**Targeted hormone panel in serum of mice without sleep deprivation**

Blood was drawn by cardiac puncture from mice not subjected to sleep deprivation, the comparison group for mice kept awake for 48 hours. A targeted LC-MS method, with steroids and related hormones first enriched on a solid-phase extraction column, measured a small set of adrenal, gonadal and pineal hormones. The study links sleep loss to gut damage through vagal acetylcholine release and serotonin, and looked at serum hormones as a possible systemic readout.

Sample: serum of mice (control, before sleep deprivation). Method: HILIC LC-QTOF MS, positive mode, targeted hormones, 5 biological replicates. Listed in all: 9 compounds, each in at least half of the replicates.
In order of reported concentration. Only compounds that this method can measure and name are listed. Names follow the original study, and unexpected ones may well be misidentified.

| rank | metabolite |
| --- | --- |
| 1 | Corticosterone |
| 2 | Cortisol |
| 3 | Progesterone |
| 4 | Melatonin |
| 5 | Dehydroepiandrosterone |
| 6 | Testosterone |
| 7 | Pregnenolone |
| 8 | Aldosterone |
| 9 | Androstenedione |

Corticosterone, the main glucocorticoid of rodents, far exceeds every other hormone measured, while cortisol is much lower because the mouse adrenal makes little 17α-hydroxylase. Cardiac puncture and handling can acutely raise corticosterone, so its share may partly reflect stress at sampling.